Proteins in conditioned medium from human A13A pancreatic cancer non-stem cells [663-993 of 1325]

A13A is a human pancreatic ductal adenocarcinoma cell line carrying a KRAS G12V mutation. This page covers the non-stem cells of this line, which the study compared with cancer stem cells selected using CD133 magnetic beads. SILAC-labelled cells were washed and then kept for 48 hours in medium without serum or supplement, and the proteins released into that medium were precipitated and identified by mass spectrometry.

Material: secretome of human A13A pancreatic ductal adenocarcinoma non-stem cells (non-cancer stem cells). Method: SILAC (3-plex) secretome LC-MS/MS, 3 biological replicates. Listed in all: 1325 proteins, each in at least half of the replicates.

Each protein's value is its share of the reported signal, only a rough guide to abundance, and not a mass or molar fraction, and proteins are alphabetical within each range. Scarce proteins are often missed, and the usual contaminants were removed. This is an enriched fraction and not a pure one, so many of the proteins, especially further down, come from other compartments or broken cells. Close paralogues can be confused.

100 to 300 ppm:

| gene | protein name |
| --- | --- |
| ACAT2 | Acetyl-CoA acetyltransferase, cytosolic |
| ACTR1A | Alpha-centractin |
| ANXA5 | Annexin A5 |
| ARF4 | ADP-ribosylation factor 4 |
| BCCIP | BRCA2 and CDKN1A-interacting protein |
| BCLAF1 | Bcl-2-associated transcription factor 1 |
| CAST | Calpastatin |
| CCDC124 | Coiled-coil domain-containing protein 124 |
| CIAPIN1 | Anamorsin |
| CRKL | Crk-like protein |
| CTBP2/CTBP1 | C-terminal-binding protein 2 |
| CTSA | Lysosomal protective protein |
| CTSD | Cathepsin D |
| DDX3X | ATP-dependent RNA helicase DDX3X |
| DNAJB11 | DnaJ homolog subfamily B member 11 |
| ECM1 | Extracellular matrix protein 1 |
| EIF3D | Eukaryotic translation initiation factor 3 subunit D |
| EIF4E | Eukaryotic translation initiation factor 4E |
| GALE | UDP-glucose 4-epimerase |
| GALNT5 | Polypeptide N-acetylgalactosaminyltransferase 5 |
| GMPS | GMP synthase [glutamine-hydrolyzing] |
| HARS1 | Histidine--tRNA ligase, cytoplasmic |
| HLA-C | HLA class I histocompatibility antigen, C alpha chain |
| HSP90AB4P | Putative heat shock protein HSP 90-beta 4 |
| IDH3A | Isocitrate dehydrogenase [NAD] subunit alpha, mitochondrial |
| ITPA | Inosine triphosphate pyrophosphatase |
| LAMA3 | HCG1811249, isoform CRA_e |
| MCM2 | DNA replication licensing factor MCM2 |
| MCM6 | DNA replication licensing factor MCM6 |
| PPP3CA/PPP3CB/PPP3CC | Protein phosphatase 3 catalytic subunit alpha |
| PRPF8 | Pre-mRNA-processing-splicing factor 8 |
| PSMC4 | 26S proteasome regulatory subunit 6B |
| PSMD12 | 26S proteasome non-ATPase regulatory subunit 12 |
| QPRT | Nicotinate-nucleotide pyrophosphorylase [carboxylating] |
| QSOX2 | Sulfhydryl oxidase 2 |
| RECQL | ATP-dependent DNA helicase Q1 |
| RPL31 | Large ribosomal subunit protein eL31 |
| RPS17 | Small ribosomal subunit protein eS17 |
| RPS27 | Small ribosomal subunit protein eS27 |
| SAE1 | SUMO-activating enzyme subunit 1 |
| SARS1 | Serine--tRNA ligase, cytoplasmic |
| SF3A1 | Splicing factor 3A subunit 1 |
| SMARCC2 | SWI/SNF complex subunit SMARCC2 |
| SYNE1 | Nesprin-1 |
| TAF15 | TATA-binding protein-associated factor 2N |
| TCEA1 | Transcription elongation factor A protein 1 |
| TES | Testin |
| THRAP3 | Thyroid hormone receptor-associated protein 3 |
| TJP1 | Tight junction protein 1 |
| TP53I3 | Quinone oxidoreductase PIG3 |
| TRA2B | Transformer-2 protein homolog beta |
| TSNAX | Translin-associated protein X |
| TTN | Titin |
| UGGT1 | UDP-glucose:glycoprotein glucosyltransferase 1 |
| UPF1 | Regulator of nonsense transcripts 1 |
| USP5 | Ubiquitin carboxyl-terminal hydrolase 5 |
| VASP | Vasodilator-stimulated phosphoprotein |
| XRN2 | 5'-3' exoribonuclease 2 |

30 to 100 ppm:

| gene name | protein |
| --- | --- |
| ABCE1 | ATP-binding cassette sub-family E member 1 |
| ABHD14B | Putative protein-lysine deacylase ABHD14B |
| ACTL6A | Actin-like protein 6A |
| ACY1 | Aminoacylase-1 |
| ADGRG1 | Adhesion G-protein coupled receptor G1 |
| ADSS2 | Adenylosuccinate synthetase isozyme 2 |
| AFDN | Afadin |
| AGR3 | Anterior gradient protein 3 |
| AGRN | Agrin |
| AKR7A3 | Aldo-keto reductase family 7 member A3 |
| ALCAM | CD166 antigen |
| ALDH9A1 | 4-trimethylaminobutyraldehyde dehydrogenase |
| ANXA11 | Annexin A11 |
| AP3D1 | AP-3 complex subunit delta-1 |
| APEH | Acylamino-acid-releasing enzyme |
| APLP2 | Amyloid beta precursor like protein 2 |
| ARHGAP1 | Rho GTPase-activating protein 1 |
| ARL8B/ARL8A | ADP-ribosylation factor-like protein 8B |
| ARPC4 | Actin-related protein 2/3 complex subunit 4 |
| ASNS | Asparagine synthetase [glutamine-hydrolyzing] |
| ASS1 | Argininosuccinate synthase |
| ATP1B1 | Sodium/potassium-transporting ATPase subunit beta-1 |
| ATP6V1E1/ATP6V1E2 | V-type proton ATPase subunit E 1 |
| ATP6V1G1 | V-type proton ATPase subunit G 1 |
| BPNT1 | 3'(2'),5'-bisphosphate nucleotidase 1 |
| BUB3 | Mitotic checkpoint protein BUB3 |
| C1QBP | Complement component 1 Q subcomponent-binding protein, mitochondrial |
| CAD | Multifunctional protein CAD |
| CALM3/CALM2/CALM1 | Calmodulin-3 |
| CAPN2 | Calpain-2 catalytic subunit |
| CAPNS1 | Calpain small subunit 1 |
| CAPZA2 | F-actin-capping protein subunit alpha-2 |
| CARHSP1 | Calcium-regulated heat-stable protein 1 |
| CBX1 | Chromobox protein homolog 1 |
| CBX5 | Chromobox protein homolog 5 |
| CCDC6 | Coiled-coil domain-containing protein 6 |
| CD63 | CD63 antigen |
| CDC42 | Cell division control protein 42 homolog |
| CHORDC1 | Cysteine and histidine-rich domain-containing protein 1 |
| CHST14 | Carbohydrate sulfotransferase 14 |
| CIRBP | Cold-inducible RNA-binding protein |
| CKAP5 | Cytoskeleton-associated protein 5 |
| CLDN18 | Claudin-18 |
| CLSTN2 | Calsyntenin-2 |
| CLU | Clusterin |
| CNBP | CCHC-type zinc finger nucleic acid binding protein |
| CORO1A | Coronin-1A |
| CORO1B | Coronin-1B |
| CPSF6 | Cleavage and polyadenylation specificity factor subunit 6 |
| CRMP1 | Dihydropyrimidinase-related protein 1 |
| CRYZ | Quinone oxidoreductase |
| CSDE1 | Cold shock domain-containing protein E1 |
| CSNK2B | Casein kinase II subunit beta |
| CSTB | Cystatin-B |
| CTNND1 | Catenin delta-1 |
| CTTN | Src substrate cortactin |
| CYRIB | CYFIP-related Rac1 interactor B |
| DDX19A/DDX19B | ATP-dependent RNA helicase DDX19A |
| DDX21 | Nucleolar RNA helicase 2 |
| DDX42 | ATP-dependent RNA helicase DDX42 |
| DHCR24 | Delta(24)-sterol reductase |
| DIAPH1 | Protein diaphanous homolog 1 |
| DLD | Dihydrolipoyl dehydrogenase, mitochondrial |
| DNAJA2 | DnaJ homolog subfamily A member 2 |
| DNAJC10 | DnaJ homolog subfamily C member 10 |
| DNM1L | Dynamin-1-like protein |
| DNM2 | Dynamin-2 |
| DSG2 | Desmoglein-2 |
| DTYMK | Thymidylate kinase |
| DYNC1LI2 | Cytoplasmic dynein 1 light intermediate chain 2 |
| ECHS1 | Enoyl-CoA hydratase, mitochondrial |
| EFHD2 | EF-hand domain-containing protein D2 |
| EIF1AX/EIF1AY | Eukaryotic translation initiation factor 1A, X-chromosomal |
| EIF2S1 | Eukaryotic translation initiation factor 2 subunit 1 |
| EIF3E | Eukaryotic translation initiation factor 3 subunit E |
| EIF3H | Eukaryotic translation initiation factor 3 subunit H |
| EIF3K | Eukaryotic translation initiation factor 3 subunit K |
| EIF3M | Eukaryotic translation initiation factor 3 subunit M |
| EIF4G2 | Eukaryotic translation initiation factor 4 gamma 2 |
| ELOC | Elongin-C |
| ENOPH1 | Enolase-phosphatase E1 |
| EPCAM | Epithelial cell adhesion molecule |
| EPS8L2 | Epidermal growth factor receptor kinase substrate 8-like protein 2 |
| ESD | S-formylglutathione hydrolase |
| FAHD1 | Oxaloacetate tautomerase FAHD1, mitochondrial |
| FAM98B | Protein FAM98B |
| FBL | rRNA 2'-O-methyltransferase fibrillarin |
| FDFT1 | Squalene synthase |
| FLII | Protein flightless-1 homolog |
| FSCN1 | Fascin |
| FST | Follistatin |
| FUBP1 | Far upstream element-binding protein 1 |
| G3BP1 | Ras GTPase-activating protein-binding protein 1 |
| GBE1 | 1,4-alpha-glucan-branching enzyme |
| GCN1 | Stalled ribosome sensor GCN1 |
| GET3 | ATPase GET3 |
| GLOD4 | Glyoxalase domain-containing protein 4 |
| GLRX | Glutaredoxin-1 |
| GLS | Glutaminase kidney isoform, mitochondrial |
| GLUD1/GLUD2 | Glutamate dehydrogenase 1, mitochondrial |
| GLUL | Glutamine synthetase |
| GNA11 | Guanine nucleotide-binding protein subunit alpha-11 |
| GORASP2 | Golgi reassembly-stacking protein 2 |
| GPX4 | Phospholipid hydroperoxide glutathione peroxidase GPX4 |
| GRN | Progranulin |
| GSS | Glutathione synthetase |
| GSTM3 | Glutathione S-transferase Mu 3 |
| GYG1 | Glycogenin-1 |
| HACD3 | Very-long-chain (3R)-3-hydroxyacyl-CoA dehydratase 3 |
| HADHA | Trifunctional enzyme subunit alpha, mitochondrial |
| HDAC1 | Histone deacetylase 1 |
| HDLBP | Vigilin |
| HINT1 | Adenosine 5'-monophosphoramidase HINT1 |
| HK2 | Hexokinase-2 |
| HLA-G | HLA class I histocompatibility antigen, alpha chain G |
| HNRNPH2 | Heterogeneous nuclear ribonucleoprotein H2 |
| HSD17B10 | 3-hydroxyacyl-CoA dehydrogenase type-2 |
| IFI30 | Gamma-interferon-inducible lysosomal thiol reductase |
| IMPA1 | Inositol monophosphatase 1 |
| IMPDH2 | Inosine-5'-monophosphate dehydrogenase 2 |
| IPO9 | Importin-9 |
| KDELR2 | ER lumen protein-retaining receptor 2 |
| KIAA1217 | Sickle tail protein homolog |
| KIF23 | Kinesin-like protein KIF23 |
| KIF5B | Kinesin-1 heavy chain |
| KPNA1/KPNA6/KPNA5 | Importin subunit alpha-5 |
| LAD1 | Ladinin-1 |
| LAP3 | Cytosol aminopeptidase |
| LARP1 | La-related protein 1 |
| LDLR | Low-density lipoprotein receptor |
| LGMN | Legumain |
| LIPA | Lysosomal acid lipase/cholesteryl ester hydrolase |
| LYPLA2 | Acyl-protein thioesterase 2 |
| MAN1A1 | Mannosyl-oligosaccharide 1,2-alpha-mannosidase IA |
| MANF | Mesencephalic astrocyte-derived neurotrophic factor |
| MAP2K1 | Dual specificity mitogen-activated protein kinase kinase 1 |
| MAP7 | Ensconsin |
| MAPK1 | Mitogen-activated protein kinase 1 |
| MAT2A | S-adenosylmethionine synthase isoform type-2 |
| MCM3 | DNA replication licensing factor MCM3 |
| MCM7 | DNA replication licensing factor MCM7 |
| MESD | LRP chaperone MESD |
| MGAT5 | Alpha-1,6-mannosylglycoprotein 6-beta-N-acetylglucosaminyltransferase A |
| MKI67 | Proliferation marker protein Ki-67 |
| MOB1B/MOB1A | MOB kinase activator 1B |
| MYADM | Myeloid-associated differentiation marker |
| MYG1 | MYG1 exonuclease |
| MYO1B | Unconventional myosin-Ib |
| MYO1C | Unconventional myosin-Ic |
| NCBP1 | Nuclear cap-binding protein subunit 1 |
| NIBAN2 | Protein Niban 2 |
| NMT1 | Glycylpeptide N-tetradecanoyltransferase 1 |
| NNT | NAD(P) transhydrogenase, mitochondrial |
| NOLC1 | Nucleolar and coiled-body phosphoprotein 1 |
| NOP58 | Nucleolar protein 58 |
| NSUN2 | RNA cytosine C(5)-methyltransferase NSUN2 |
| NUDT1 | Oxidized purine nucleoside triphosphate hydrolase |
| NUDT21 | Cleavage and polyadenylation specificity factor subunit 5 |
| NUMA1 | Nuclear mitotic apparatus protein 1 |
| NUTF2 | Nuclear transport factor 2 |
| PABPN1 | Polyadenylate-binding protein 2 |
| PACSIN2 | Protein kinase C and casein kinase substrate in neurons protein 2 |
| PAFAH1B2 | Platelet-activating factor acetylhydrolase IB subunit alpha2 |
| PAFAH1B3 | Platelet-activating factor acetylhydrolase IB subunit alpha1 |
| PAIP1 | Polyadenylate-binding protein-interacting protein 1 |
| PBDC1 | Protein PBDC1 |
| PCBD1 | Pterin-4-alpha-carbinolamine dehydratase |
| PDCD6 | Programmed cell death protein 6 |
| PEG10 | Retrotransposon-derived protein PEG10 |
| PFDN2 | Prefoldin subunit 2 |
| PHB2 | Prohibitin-2 |
| PHPT1 | 14 kDa phosphohistidine phosphatase |
| PLBD2 | Putative phospholipase B-like 2 |
| PMM2 | Phosphomannomutase 2 |
| PPIF | Peptidyl-prolyl cis-trans isomerase F, mitochondrial |
| PPM1G | Protein phosphatase 1G |
| PPP5C | Serine/threonine-protein phosphatase 5 |
| PPT1 | Palmitoyl-protein thioesterase 1 |
| PREP | Prolyl endopeptidase |
| PRMT5 | Protein arginine N-methyltransferase 5 |
| PRPF19 | Pre-mRNA-processing factor 19 |
| PRPS1/PRPS1L1/PRPS2 | Ribose-phosphate pyrophosphokinase 1 |
| PRRC1 | Protein PRRC1 |
| PSMB2 | Proteasome subunit beta type-2 |
| PSMB8 | Proteasome subunit beta type-8 |
| PSMC1 | 26S proteasome regulatory subunit 4 |
| PSMD14 | 26S proteasome non-ATPase regulatory subunit 14 |
| PSMD5 | 26S proteasome non-ATPase regulatory subunit 5 |
| PSMD7 | 26S proteasome non-ATPase regulatory subunit 7 |
| PSMD8 | 26S proteasome non-ATPase regulatory subunit 8 |
| PSPH | Phosphoserine phosphatase |
| PTPA | Serine/threonine-protein phosphatase 2A activator |
| QARS1 | Glutamine--tRNA ligase |
| RAB10 | Ras-related protein Rab-10 |
| RAB3B | Ras-related protein Rab-3B |
| RAB5C | Ras-related protein Rab-5C |
| RAC1/RAC2/RAC3 | Ras-related C3 botulinum toxin substrate 1 |
| RBM39 | RNA-binding protein 39 |
| RNASET2 | Ribonuclease T2 |
| RNH1 | Ribonuclease inhibitor |
| RPA1 | Replication protein A 70 kDa DNA-binding subunit |
| RPA2 | Replication protein A 32 kDa subunit |
| RPIA | Ribose-5-phosphate isomerase |
| RPL29 | Large ribosomal subunit protein eL29 |
| RPL37A | Large ribosomal subunit protein eL43 |
| RPL38 | Large ribosomal subunit protein eL38 |
| RPLP2 | Large ribosomal subunit protein P2 |
| RPS15 | Small ribosomal subunit protein uS19 |
| RPS19 | Small ribosomal subunit protein eS19 |
| RPS24 | Small ribosomal subunit protein eS24 |
| RSL1D1 | Ribosomal L1 domain-containing protein 1 |
| RTRAF | RNA transcription, translation and transport factor protein |
| SAP18 | Histone deacetylase complex subunit SAP18 |
| SAR1A | Small COPII coat GTPase SAR1A |
| SARNP | SAP domain-containing ribonucleoprotein |
| SCP2 | Sterol carrier protein 2 |
| SCRN1 | Secernin-1 |
| SDF2L1 | Stromal cell-derived factor 2-like protein 1 |
| SEC22B | Vesicle-trafficking protein SEC22b |
| SEPTIN2 | Septin-2 |
| SERPINB9 | Serpin B9 |
| SHTN1 | Shootin-1 |
| SIL1 | Nucleotide exchange factor SIL1 |
| SLC25A3 | Solute carrier family 25 member 3 |
| SLC38A1 | Sodium-coupled neutral amino acid symporter 1 |
| SMARCA4 | SWI/SNF-related matrix-associated actin-dependent regulator of chromatin subfamily A member 4 |
| SMARCE1 | SWI/SNF-related matrix-associated actin-dependent regulator of chromatin subfamily E member 1 |
| SNRPB2 | U2 small nuclear ribonucleoprotein B'' |
| SNRPG/SNRPGP15 | Small nuclear ribonucleoprotein G |
| SOD2 | Superoxide dismutase [Mn], mitochondrial |
| SPINT1 | Kunitz-type protease inhibitor 1 |
| SPR | Sepiapterin reductase |
| SRP68 | Signal recognition particle subunit SRP68 |
| SRP9 | Signal recognition particle 9 kDa protein |
| SRSF10/SRSF12 | Serine/arginine-rich splicing factor 10 |
| SRSF5 | Serine/arginine-rich splicing factor 5 |
| SRSF7 | Serine/arginine-rich splicing factor 7 |
| SRSF9 | Serine/arginine-rich splicing factor 9 |
| SSBP1 | Single-stranded DNA-binding protein, mitochondrial |
| STC2 | Stanniocalcin-2 |
| STX1A | Syntaxin-1A |
| SURF4 | Surfeit locus protein 4 |
| TARDBP | TAR DNA-binding protein 43 |
| TBCB | Tubulin-folding cofactor B |
| TBL1XR1 | F-box-like/WD repeat-containing protein TBL1XR1 |
| TFRC | Transferrin receptor protein 1 |
| THOC5 | THO complex subunit 5 |
| TJP2 | Tight junction protein 2 |
| TLN1 | Talin-1 |
| TM9SF3 | Transmembrane 9 superfamily member 3 |
| TMOD3 | Tropomodulin-3 |
| TNPO1 | Transportin-1 |
| TOMM70 | Mitochondrial import receptor subunit TOM70 |
| TOP1 | DNA topoisomerase 1 |
| TPD52L2 | Tumor protein D54 |
| TRAP1 | Heat shock protein 75 kDa, mitochondrial |
| TRIP13 | Pachytene checkpoint protein 2 homolog |
| TTLL12 | Tubulin--tyrosine ligase-like protein 12 |
| TXLNA | Alpha-taxilin |
| TXNDC17 | Thioredoxin domain-containing protein 17 |
| U2SURP | U2 snRNP-associated SURP motif-containing protein |
| UBE2K | Ubiquitin-conjugating enzyme E2 K |
| UBE2M | NEDD8-conjugating enzyme Ubc12 |
| VAPA | Vesicle-associated membrane protein-associated protein A |
| VPS26A | Vacuolar protein sorting-associated protein 26A |
| VPS35 | Vacuolar protein sorting-associated protein 35 |
| WBP11 | WW domain-binding protein 11 |
| WDR12 | Ribosome biogenesis protein WDR12 |
| WDR77 | Methylosome protein WDR77 |
| XPNPEP1 | Xaa-Pro aminopeptidase 1 |
| XPO5 | Exportin-5 |
| ZNF326 | DBIRD complex subunit ZNF326 |
| ZRANB2 | Zinc finger Ran-binding domain-containing protein 2 |